TG 16:0_17:0_18:2

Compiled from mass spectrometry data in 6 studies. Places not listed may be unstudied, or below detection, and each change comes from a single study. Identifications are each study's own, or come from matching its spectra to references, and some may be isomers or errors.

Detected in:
- blood plasma (Mus musculus)	2 studies
- adrenal gland (Mus musculus)	1 study
- brown adipose tissue (Mus musculus)	1 study
- kidney (Mus musculus)	1 study
- small intestine (Mus musculus)	1 study
- white adipose tissue (Mus musculus)	1 study
- heart (Mus musculus)	1 study
- liver (Mus musculus)	1 study
- lung (Mus musculus)	1 study

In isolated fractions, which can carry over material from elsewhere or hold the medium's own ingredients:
- blood plasma, lipoprotein fractions (Mus musculus)	1 study

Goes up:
- liver of chow-fed mice | hepatocyte-specific Fitm2 knockout vs floxed control | 1.5x (n=5)

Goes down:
- serum of adult mice | whole-body Gclc knockout vs wild type, both tamoxifen-treated | 9.1x (n=4)